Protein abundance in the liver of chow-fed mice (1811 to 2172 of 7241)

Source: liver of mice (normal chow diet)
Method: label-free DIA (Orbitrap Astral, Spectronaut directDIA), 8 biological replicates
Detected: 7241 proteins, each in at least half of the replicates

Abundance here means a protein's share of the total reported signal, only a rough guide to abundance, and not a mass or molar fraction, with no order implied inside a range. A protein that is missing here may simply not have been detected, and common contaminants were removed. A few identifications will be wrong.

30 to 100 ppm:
Aarsd1
Abcb6
Abcc3
Abcf2
Abhd11
Abhd12
Abhd6
Abracl
Acot8
Actr1b
Adh7
Afm
Agk
Ahcyl1
Ahsg
Akt1s1
Alg5
Ankfy1
Ap2s1
Ap3d1
Ap3m1
Aprt
Arf5
Arfgap2
Arfgef1
Arl8b
Atp13a1
Atp1b3
Atp5f1e
Atp6v1b2
Atp6v1e1
Atxn10
Azgp1
Bag6
Bche
Bdh2
Birc6
Bola1
Btf3
Btf3l4
C6
Capn1
Capn2
Casp8
Cavin2
Ccdc22
Ccdc47
Cct6b
Cd2ap
Cd47
Ceacam1
Cfb
Cfl2
Chd4
Chil4
Chpt1
Clmn
Colgalt1
Commd2
Commd3
Cops2
Cops7a
Cops8
Coro1a
Coro7
Cpn2
Crat
Csk
Csnk1a1
Csnk2a1
Ctnnbl1
Ctsf
Cul1
Cul3
Cul4a
Cul5
Cyp4a12a
Cyp4b1
Czib
Dap3
Dcakd
Ddrgk1
Ddx19a
Ddx39a
Ddx42
Dhtkd1
Diaph1
Dlg1
Dnajb4
Dnajc5
Dnm3
Drg2
Dsp
Dtd2
Dusp3
Ecsit
Edem3
Eefsec
Ehd1
Ehd2
Ei24
Eif4a2
Elac2
Elavl1
Emc2
Emc4
Enpp1
Epb41l5
Ermp1
Ero1a
Esyt1
Ewsr1
Fabp4
Faf2
Fam210b
Fbxo22
Fcgrt
Fitm2
Fkbp11
Fkbp2
Flii
Fndc3a
G3bp2
G6pdx
Galk2
Galns
Gapvd1
Gbf1
Gfpt1
Gltpd2
Gm2a
Gna13
Gns
Gps1
Gstm5
Gtf3c4
H1-5
Hdac1
Helz2
Hgh1
Hmbs
Hnf4a
Hnrnpa0
Hnrnph2
Hnrnpll
Hnrnpul2
Hpcal1
Hspb8
Huwe1
Idh3g
Ighg1
Ighg2b
Ilvbl
Impdh2
Inhca
Inpp1
Ipo4
Iqgap1
Isg15
Isoc2b
Itga5
Itpr2
Jchain
Kif5a
Kif5b
Klkb1
Lamtor3
Larp1
Lgals8
Lmf1
Lrrc57
Lsm4
Lss
Luc7l2
Magoh
Maip1
Manba
Mapk1
Mapk14
Metap2
Mfn2
Mia2
Mien1
Miga2
Mmab
Mme
Mms19
Mocos
Mocs3
Mospd2
Mrpl12
Mrpl14
Mrpl16
Mrpl23
Mrpl4
Mrpl40
Mrpl47
Mrpl55
Mrpl9
Mrps22
Mrps28
Mrps5
Mrps9
Mrrf
Mtx2
Mvd
Mycbp
Mylk
Nadsyn1
Nap1l1
Nap1l4
Napg
Ncstn
Ndufa11
Ndufab1
Ndufaf4
Ndufb7
Ndufv3
Nfs1
Nhlrc2
Nlrx1
Nnmt
Nploc4
Nqo1
Nrdc
Nudt12
Nudt16
Nup54
Opa3
Osbp
Osbpl11
P01864 Ig gamma-2A chain C region secreted form
P01878 Ig alpha chain C region
Pacsin3
Pafah1b1
Paip1
Pcmt1
Pcmtd1
Pcyt1a
Pdap1
Pex1
Pex26
Pfas
Pfdn2
Pfkfb2
Pgghg
Phka2
Phkb
Pi4ka
Pigs
Pitrm1
Pla2g15
Pld3
Pon2
Ppm1b
Ppox
Ppp1ca
Ppp2r5a
Ppp6r1
Ppp6r3
Ppt2
Prkag1
Prkce
Prpf19
Prpf40a
Psmd9
Pts
Rab5b
Rab8a
Rab8b
Rab9a
Rac1
Rbp1
Rbpms2
Rer1
Rprd1b
Rps29
Rragc
Rtn3
Rtn4ip1
S100a13
Scyl2
Sec16a
Sec23ip
Selenof
Selenoo
Septin10
Septin7
Serpina3n
Serpinf2
Sf3b2
Sfxn5
Sh3bgrl2
Sigmar1
Sirt2
Skic8
Slc16a1
Slc25a16
Slc25a23
Slc35d1
Slc4a4
Slc7a2
Slirp
Smap2
Snrnp200
Snrpa
Snrpa1
Sntb2
Sqle
Sri
Srsf10
Ssrp1
Stat3
Stau1
Strap
Surf1
Syne1
Synj2bp
Tagln
Taok3
Tbcel
Timm8b
Timm9
Tln2
Tm7sf2
Tm9sf2
Tm9sf3
Tm9sf4
Tmem109
Tmem167a
Tmem254
Tmlhe
Tmx1
Tollip
Tom1
Tomm22
Tor1aip2
Tpk1
Tpr
Trim25
Trmt112
Trnt1
Tsg101
Ube2g1
Ube2j1
Ube4a
Ubxn1
Ubxn4
Ubxn7
Ugt1a2
Usp47
Vnn1
Vps13c
Vps26b
Vps51
Vtn
Washc4
Xrcc5
Yars2
Zbtb8os
Zfyve1
Zzef1